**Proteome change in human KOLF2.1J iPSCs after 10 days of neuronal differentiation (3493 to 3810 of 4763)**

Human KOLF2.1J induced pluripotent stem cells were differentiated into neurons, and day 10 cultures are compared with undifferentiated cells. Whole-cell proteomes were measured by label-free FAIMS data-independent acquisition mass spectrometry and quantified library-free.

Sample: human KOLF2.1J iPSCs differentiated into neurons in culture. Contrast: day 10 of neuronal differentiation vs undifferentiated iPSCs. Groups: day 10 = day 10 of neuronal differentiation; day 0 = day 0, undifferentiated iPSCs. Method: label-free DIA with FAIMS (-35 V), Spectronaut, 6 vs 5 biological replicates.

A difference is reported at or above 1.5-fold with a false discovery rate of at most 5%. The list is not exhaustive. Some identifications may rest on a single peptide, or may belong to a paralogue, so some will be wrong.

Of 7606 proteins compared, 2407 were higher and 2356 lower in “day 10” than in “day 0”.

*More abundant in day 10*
Symbol	Protein name	Fold
RGS3	Regulator of G-protein signaling 3	2.1×
OSBPL7	Oxysterol-binding protein-related protein 7	2.1×
PURB	Transcriptional regulator protein Pur-beta	2.1×
STAM2	Signal transducing adapter molecule 2	2.1×
GGA1	ADP-ribosylation factor-binding protein GGA1	2.1×
OLFML2B	Olfactomedin-like protein 2B	2.1×
ACSL4	Long-chain-fatty-acid--CoA ligase 4	2.1×
SPAG9	C-Jun-amino-terminal kinase-interacting protein 4	2.1×
AKR7A2	Aflatoxin B1 aldehyde reductase member 2	2.1×
LRRC20	Leucine-rich repeat-containing protein 20	2.1×
ATP5MJ	ATP synthase F(0) complex subunit j, mitochondrial	2.1×
KIAA0319L	Dyslexia-associated protein KIAA0319-like protein	2.1×
LZTR1	Leucine-zipper-like transcriptional regulator 1	2.1×
C5orf24	UPF0461 protein C5orf24	2.1×
SLC25A46	Mitochondrial outer membrane protein SLC25A46	2.1×
YWHAQ	14-3-3 protein theta	2.1×
TOLLIP	Toll-interacting protein	2.1×
VPS52	Vacuolar protein sorting-associated protein 52 homolog	2.1×
AKAP9	A-kinase anchor protein 9	2.1×
RMND1	Required for meiotic nuclear division protein 1 homolog	2.1×
VPS28	Vacuolar protein sorting-associated protein 28 homolog	2.1×
COMMD2	COMM domain-containing protein 2	2.1×
TTL	Tubulin--tyrosine ligase	2.1×
H7C0C1	ATP synthase peripheral stalk subunit OSCP, mitochondrial	2.1×
PIP5K1C	Phosphatidylinositol 4-phosphate 5-kinase type-1 gamma	2.1×
RALGAPA2	Ral GTPase-activating protein subunit alpha-2	2.1×
AKR1A1	Aldo-keto reductase family 1 member A1	2.1×
ZNF324	Zinc finger protein 324A	2.1×
PANK4	4'-phosphopantetheine phosphatase	2.1×
SUCLG1	Succinate--CoA ligase [ADP/GDP-forming] subunit alpha, mitochondrial	2.1×
CEP85	Centrosomal protein of 85 kDa	2.1×
AP3M2	AP-3 complex subunit mu-2	2.1×
PREB	Guanine nucleotide-exchange factor SEC12	2.1×
PDHA1	Pyruvate dehydrogenase E1 component subunit alpha, somatic form, mitochondrial	2.1×
NDUFB7	NADH dehydrogenase [ubiquinone] 1 beta subcomplex subunit 7	2.1×
WDR91	WD repeat-containing protein 91	2.1×
ETFDH	Electron transfer flavoprotein-ubiquinone oxidoreductase, mitochondrial	2.1×
AP2S1	AP-2 complex subunit sigma	2.1×
PPP1R37	Protein phosphatase 1 regulatory subunit 37	2.1×
PREP	Prolyl endopeptidase	2.1×
ATP8A2	Phospholipid-transporting ATPase IB	2.1×
PYROXD1	Pyridine nucleotide-disulfide oxidoreductase domain-containing protein 1	2.1×
CS	Citrate synthase, mitochondrial	2.1×
WASHC1/WASH3P/WASH2P	WASH complex subunit 1	2.1×
IARS2	Isoleucine--tRNA ligase, mitochondrial	2.1×
SP4	Transcription factor Sp4	2.1×
AP2M1	AP-2 complex subunit mu	2.1×
ASRGL1	Isoaspartyl peptidase/L-asparaginase	2.1×
GGT7	Glutathione hydrolase 7	2.1×
RAB21	Ras-related protein Rab-21	2.1×
MVK	Mevalonate kinase	2.1×
SLC12A7	Solute carrier family 12 member 7	2.1×
TECPR2	Tectonin beta-propeller repeat-containing protein 2	2.1×
HNRNPUL2	Heterogeneous nuclear ribonucleoprotein U-like protein 2	2.1×
ENTPD6	Ectonucleoside triphosphate diphosphohydrolase 6	2.1×
PHPT1	14 kDa phosphohistidine phosphatase	2.1×
LGALS8	Galectin-8	2.1×
MINDY3	Ubiquitin carboxyl-terminal hydrolase MINDY-3	2.1×
MMUT	Methylmalonyl-CoA mutase, mitochondrial	2.1×
ERO1A	ERO1-like protein alpha	2.1×
SEC61A2	Protein transport protein Sec61 subunit alpha isoform 2	2.1×
POMGNT2	Protein O-linked-mannose beta-1,4-N-acetylglucosaminyltransferase 2	2.1×
FARP1	FERM, ARHGEF and pleckstrin domain-containing protein 1	2.1×
VPS35	Vacuolar protein sorting-associated protein 35	2.1×
RTCA	RNA 3'-terminal phosphate cyclase	2.1×
CLPP	ATP-dependent Clp protease proteolytic subunit, mitochondrial	2.1×
MANEAL	Glycoprotein endo-alpha-1,2-mannosidase-like protein	2.1×
MAPRE1	Microtubule-associated protein RP/EB family member 1	2.1×
VAMP4	Vesicle-associated membrane protein 4	2.1×
RSPRY1	RING finger and SPRY domain-containing protein 1	2.1×
LCORL	Ligand-dependent nuclear receptor corepressor-like protein	2.1×
ZCCHC17	Zinc finger CCHC domain-containing protein 17	2.1×
ACAD8	Isobutyryl-CoA dehydrogenase, mitochondrial	2.1×
JAGN1	Protein jagunal homolog 1	2.1×
COQ6	Ubiquinone biosynthesis monooxygenase COQ6, mitochondrial	2×
SYNRG	Synergin gamma	2×
PEA15	Astrocytic phosphoprotein PEA-15	2×
COMT	Catechol O-methyltransferase	2×
SRC	Proto-oncogene tyrosine-protein kinase Src	2×
TPGS1	Tubulin polyglutamylase complex subunit 1	2×
LRRC49	Leucine-rich repeat-containing protein 49	2×
EGLN1	Egl nine homolog 1	2×
BAG1	BAG family molecular chaperone regulator 1	2×
GAMT	Guanidinoacetate N-methyltransferase	2×
ALDH6A1	Methylmalonate-semialdehyde/malonate-semialdehyde dehydrogenase [acylating], mitochondrial	2×
ARF4	ADP-ribosylation factor 4	2×
BCAP29	B-cell receptor-associated protein 29	2×
PPM1A	Protein phosphatase 1A	2×
D2HGDH	D-2-hydroxyglutarate dehydrogenase, mitochondrial	2×
TMEM9B	Transmembrane protein 9B	2×
SLC25A13	Electrogenic aspartate/glutamate antiporter SLC25A13, mitochondrial	2×
MTMR6	Phosphatidylinositol-3,5-bisphosphate 3-phosphatase MTMR6	2×
GARS1	Glycine--tRNA ligase	2×
DNAJB2	DnaJ homolog subfamily B member 2	2×
NDUFAF6	NADH dehydrogenase (ubiquinone) complex I, assembly factor 6	2×
LYPLA1	Acyl-protein thioesterase 1	2×
NIT1	Deaminated glutathione amidase	2×
ABI2	Abl interactor 2	2×
ALS2	Alsin	2×
SUMF1	Formylglycine-generating enzyme	2×
PAFAH1B2	Platelet-activating factor acetylhydrolase IB subunit alpha2	2×
CAPN7	Calpain-7	2×
PHF21A	PHD finger protein 21A	2×
GOLGA1	Golgin subfamily A member 1	2×
FUT4	Alpha-(1,3)-fucosyltransferase 4	2×
MAP4K4	non-specific serine/threonine protein kinase	2×
UCHL1	Ubiquitin carboxyl-terminal hydrolase isozyme L1	2×
TNS1	Tensin-1	2×
HIBADH	3-hydroxyisobutyrate dehydrogenase, mitochondrial	2×
FLRT2	Leucine-rich repeat transmembrane protein FLRT2	2×
POLB	DNA polymerase beta	2×
CTDNEP1	CTD nuclear envelope phosphatase 1	2×
GGH	Gamma-glutamyl hydrolase	2×
RTN4		2×
BRK1	Protein BRICK1	2×
USP47	Ubiquitin carboxyl-terminal hydrolase 47	2×
KCTD12	BTB/POZ domain-containing protein KCTD12	2×
HACE1	E3 ubiquitin-protein ligase HACE1	2×
FIS1	Mitochondrial fission 1 protein	2×
EFR3B	Protein EFR3 homolog B	2×
LSS	Lanosterol synthase	2×
ZDHHC17	Palmitoyltransferase ZDHHC17	2×
FDXR	NADPH:adrenodoxin oxidoreductase, mitochondrial	2×
ZNF302	Zinc finger protein 302	2×
ATP5MF-PTCD1	Pentatricopeptide repeat-containing protein 1, mitochondrial	2×
EPDR1	Mammalian ependymin-related protein 1	2×
GUCY1B1	Guanylate cyclase soluble subunit beta-1	2×
CNNM2	Metal transporter CNNM2	2×
WDR45	WD repeat domain phosphoinositide-interacting protein 4	2×
WDR26	WD repeat-containing protein 26	2×
RAB5C	Ras-related protein Rab-5C	2×
VDAC1	Non-selective voltage-gated ion channel VDAC1	2×
ACTR3	Actin-related protein 3	2×
JMJD7	Bifunctional peptidase and (3S)-lysyl hydroxylase JMJD7	2×
MAP2K4	Dual specificity mitogen-activated protein kinase kinase 4	2×
SNX15	Sorting nexin-15	2×
PCDHA12	Protocadherin alpha-12	2×
TTC13	Tetratricopeptide repeat protein 13	2×
MYO10	Unconventional myosin-X	2×
VKORC1L1	Vitamin K epoxide reductase complex subunit 1-like protein 1	2×
TMEM70	Transmembrane protein 70, mitochondrial	2×
MRPL28	Large ribosomal subunit protein bL28m	2×
THNSL1	Threonine synthase-like 1	2×
DNAJA4	DnaJ homolog subfamily A member 4	2×
DENND4B	DENN domain-containing protein 4B	2×
CFAP410	Cilia- and flagella-associated protein 410	2×
DNAL1	Dynein axonemal light chain 1	2×
ACOX3	Peroxisomal acyl-coenzyme A oxidase 3	2×
H2BC20P/H2BC19P	Putative histone H2B type 2-C	2×
CMPK1	UMP-CMP kinase	2×
SCO2	Protein SCO2 homolog, mitochondrial	2×
ULK3	Serine/threonine-protein kinase ULK3	2×
RPS6KB1	Ribosomal protein S6 kinase beta-1	2×
DDT	D-dopachrome decarboxylase	2×
GLOD4	Glyoxalase domain-containing protein 4	2×
SEMA6B	Semaphorin-6B	2×
SRSF4	Serine/arginine-rich splicing factor 4	2×
DYNC1I2	Cytoplasmic dynein 1 intermediate chain 2	2×
COX5A	Cytochrome c oxidase subunit 5A, mitochondrial	2×

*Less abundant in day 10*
Gene	Description	Fold
CDK9	Cyclin-dependent kinase 9	1.9×
TMEM214	Transmembrane protein 214	1.9×
ITPK1	Inositol-tetrakisphosphate 1-kinase	1.9×
ZNF687	Zinc finger protein 687	1.9×
EGFR	Epidermal growth factor receptor	1.9×
CHERP	Calcium homeostasis endoplasmic reticulum protein	1.9×
METTL2B	tRNA N(3)-cytidine methyltransferase METTL2B	1.9×
AP3B1	AP-3 complex subunit beta-1	1.9×
SETDB1	Histone-lysine N-methyltransferase SETDB1	1.9×
IPO7	Importin-7	1.9×
LAMP1	Lysosome-associated membrane glycoprotein 1	1.9×
BRD2	Bromodomain-containing protein 2	1.9×
SNRPB2	U2 small nuclear ribonucleoprotein B''	1.9×
EIF3C	Eukaryotic translation initiation factor 3 subunit C	1.9×
TAF3	Transcription initiation factor TFIID subunit 3	1.9×
CNST	Consortin	1.9×
CNOT3	CCR4-NOT transcription complex subunit 3	1.9×
PDE10A	cAMP and cAMP-inhibited cGMP 3',5'-cyclic phosphodiesterase 10A	1.9×
SDAD1	Protein SDA1 homolog	1.9×
KANSL1	KAT8 regulatory NSL complex subunit 1	1.9×
INTS15	Integrator complex subunit 15	1.9×
NPRL3	GATOR1 complex protein NPRL3	1.9×
TBC1D22B	TBC1 domain family member 22B	1.9×
GPBP1L1	Vasculin-like protein 1	1.9×
ZCCHC8	Zinc finger CCHC domain-containing protein 8	1.9×
PATL1	Protein PAT1 homolog 1	1.9×
ARAP3	Arf-GAP with Rho-GAP domain, ANK repeat and PH domain-containing protein 3	1.9×
ARID2	AT-rich interactive domain-containing protein 2	1.9×
HSF1	Heat shock factor protein 1	1.9×
GTF3C1	General transcription factor 3C polypeptide 1	1.9×
ARIH2	E3 ubiquitin-protein ligase ARIH2	1.9×
ZNF48	Zinc finger protein 48	1.9×
TSTD2	Thiosulfate sulfurtransferase/rhodanese-like domain-containing protein 2	1.9×
PSMD10	26S proteasome non-ATPase regulatory subunit 10	1.9×
TRMT61A	tRNA (adenine(58)-N(1))-methyltransferase catalytic subunit TRMT61A	1.9×
CHD8	Chromodomain-helicase-DNA-binding protein 8	1.9×
IK	Protein Red	1.9×
MAP4K3	Mitogen-activated protein kinase kinase kinase kinase 3	1.9×
APIP	Methylthioribulose-1-phosphate dehydratase	1.9×
ZMYM3	Zinc finger MYM-type protein 3	1.9×
SNTB2	Beta-2-syntrophin	1.9×
AHCYL1	S-adenosylhomocysteine hydrolase-like protein 1	1.9×
RIC1	Guanine nucleotide exchange factor subunit RIC1	1.9×
IPMK	Inositol polyphosphate multikinase	1.9×
INTS14	Integrator complex subunit 14	1.9×
MROH1	Maestro heat-like repeat-containing protein family member 1	1.9×
PDCL3	Phosducin-like protein 3	1.9×
LYST	Lysosomal-trafficking regulator	1.9×
CRIM1	Cysteine-rich motor neuron 1 protein	1.9×
AHCY	Adenosylhomocysteinase	1.9×
FIGLA	Factor in the germline alpha	1.9×
SYF2	Pre-mRNA-splicing factor SYF2	1.9×
YY1	Transcriptional repressor protein YY1	1.9×
PCMTD2	Protein-L-isoaspartate O-methyltransferase domain-containing protein 2	1.9×
DHX8	ATP-dependent RNA helicase DHX8	1.9×
SLC35A2	UDP-galactose translocator	1.9×
AHCTF1	Protein ELYS	1.9×
TJP1	Zona occludens protein 1	1.9×
GSN	Gelsolin	1.9×
PRDX6	Peroxiredoxin-6	1.9×
MOB1B/MOB1A	MOB kinase activator 1B	1.9×
DDX49	Probable ATP-dependent RNA helicase DDX49	1.9×
DROSHA	Ribonuclease 3	1.9×
SUDS3	Sin3 histone deacetylase corepressor complex component SDS3	1.9×
TICAM2	TIR domain-containing adapter molecule 2	1.9×
TEAD3	Transcriptional enhancer factor TEF-5	1.9×
DNAJC8	DnaJ homolog subfamily C member 8	1.9×
BTBD2	BTB/POZ domain-containing protein 2	1.9×
SAXO3	Stabilizer of axonemal microtubules 3	1.9×
GATAD1	GATA zinc finger domain-containing protein 1	1.9×
TRPT1	tRNA 2'-phosphotransferase 1	1.9×
MRI1	Methylthioribose-1-phosphate isomerase	1.9×
PA2G4	Proliferation-associated protein 2G4	1.9×
HSP90B1	Endoplasmin	1.9×
FASTKD1	FAST kinase domain-containing protein 1, mitochondrial	1.9×
SLC25A21	Mitochondrial 2-oxodicarboxylate carrier	1.9×
PPP6R3	Serine/threonine-protein phosphatase 6 regulatory subunit 3	1.9×
HMCES	Abasic site processing protein HMCES	1.9×
FBXO30	F-box only protein 30	1.9×
NHP2	H/ACA ribonucleoprotein complex subunit 2	1.9×
KLHL4	Kelch-like protein 4	1.9×
LRCH3	DISP complex protein LRCH3	1.9×
PHF8	Histone lysine demethylase PHF8	1.9×
POLDIP3	Polymerase delta-interacting protein 3	1.9×
ACTN1	Alpha-actinin-1	1.9×
SNX33	Sorting nexin-33	1.9×
APRT	Adenine phosphoribosyltransferase	1.9×
FASTKD2	FAST kinase domain-containing protein 2, mitochondrial	1.9×
NUP210	Nuclear pore membrane glycoprotein 210	1.9×
ANAPC4	Anaphase-promoting complex subunit 4	1.9×
SMCHD1	Structural maintenance of chromosomes flexible hinge domain-containing protein 1	1.8×
EIF4H	Eukaryotic translation initiation factor 4H	1.8×
MIDEAS	Mitotic deacetylase associated SANT domain protein	1.8×
DCAF11	DDB1- and CUL4-associated factor 11	1.8×
EEF1AKMT2	EEF1A lysine methyltransferase 2	1.8×
SCO1	Protein SCO1 homolog, mitochondrial	1.8×
TOP3B	DNA topoisomerase 3-beta-1	1.8×
CEP192	Centrosomal protein of 192 kDa	1.8×
MKNK2	MAP kinase-interacting serine/threonine-protein kinase 2	1.8×
METTL13	eEF1A lysine and N-terminal methyltransferase	1.8×
RIC8B	Chaperone Ric-8B	1.8×
LAS1L	Ribosomal biogenesis protein LAS1L	1.8×
FSAF1	40S small subunit processome assembly factor 1	1.8×
OARD1	ADP-ribose glycohydrolase OARD1	1.8×
CRLF3	Cytokine receptor-like factor 3	1.8×
FBL	rRNA 2'-O-methyltransferase fibrillarin	1.8×
EIF3H	Eukaryotic translation initiation factor 3 subunit H	1.8×
RAB3B	Ras-related protein Rab-3B	1.8×
SUZ12	Polycomb protein SUZ12	1.8×
NIF3L1	NIF3-like protein 1	1.8×
HYCC1	Hyccin	1.8×
CC2D1A	Coiled-coil and C2 domain-containing protein 1A	1.8×
SRRT	Serrate RNA effector molecule homolog	1.8×
PRDX4	Peroxiredoxin-4	1.8×
CSDE1	Cold shock domain-containing protein E1	1.8×
HECTD1	E3 ubiquitin-protein ligase HECTD1	1.8×
RPL32	Large ribosomal subunit protein eL32	1.8×
NLGN4X	Neuroligin-4, X-linked	1.8×
SMNDC1	Survival of motor neuron-related-splicing factor 30	1.8×
KIF7	Kinesin-like protein KIF7	1.8×
METTL14	N(6)-adenosine-methyltransferase non-catalytic subunit METTL14	1.8×
MSMO1	Methylsterol monooxygenase 1	1.8×
SNRPE	Small nuclear ribonucleoprotein E	1.8×
ZC3H11A	Zinc finger CCCH domain-containing protein 11A	1.8×
PABPC4	Polyadenylate-binding protein 4	1.8×
NUP42	Nucleoporin NUP42	1.8×
EYA3	Protein phosphatase EYA3	1.8×
SLTM	SAFB-like transcription modulator	1.8×
POLR2C	DNA-directed RNA polymerase II subunit RPB3	1.8×
INTS13	Integrator complex subunit 13	1.8×
INPP5J	Phosphatidylinositol 4,5-bisphosphate 5-phosphatase A	1.8×
PRKD2	Serine/threonine-protein kinase D2	1.8×
NOL9	Polynucleotide 5'-hydroxyl-kinase NOL9	1.8×
CTR9	RNA polymerase-associated protein CTR9 homolog	1.8×
EIF2S3	Eukaryotic translation initiation factor 2 subunit 3	1.8×
ANAPC5	Anaphase-promoting complex subunit 5	1.8×
ZBTB2	Zinc finger and BTB domain-containing protein 2	1.8×
EIF4B	Eukaryotic translation initiation factor 4B	1.8×
MZT2A	Mitotic-spindle organizing protein 2A	1.8×
ECHDC1	Ethylmalonyl-CoA decarboxylase	1.8×
ZRANB2	Zinc finger Ran-binding domain-containing protein 2	1.8×
ERCC3	General transcription and DNA repair factor IIH helicase/translocase subunit XPB	1.8×
PET100	Protein PET100 homolog, mitochondrial	1.8×
CACTIN	Splicing factor Cactin	1.8×
NACA	Nascent polypeptide-associated complex subunit alpha, muscle-specific form	1.8×
EOGT	EGF domain-specific O-linked N-acetylglucosamine transferase	1.8×
PIH1D1	PIH1 domain-containing protein 1	1.8×
ASCC2	Activating signal cointegrator 1 complex subunit 2	1.8×
ASNS	Asparagine synthetase [glutamine-hydrolyzing]	1.8×
EPHB3	Ephrin type-B receptor 3	1.8×
PRRC2A	Protein PRRC2A	1.8×
LARS1	Leucine--tRNA ligase, cytoplasmic	1.8×
EIF1B	Eukaryotic translation initiation factor 1b	1.8×
TBL1X	F-box-like/WD repeat-containing protein TBL1X	1.8×
ALDOA	Fructose-bisphosphate aldolase A	1.8×
MED4	Mediator of RNA polymerase II transcription subunit 4	1.8×
RNF169	E3 ubiquitin-protein ligase RNF169	1.8×
GSPT2	Eukaryotic peptide chain release factor GTP-binding subunit ERF3B	1.8×
CUSTOS	Protein CUSTOS	1.8×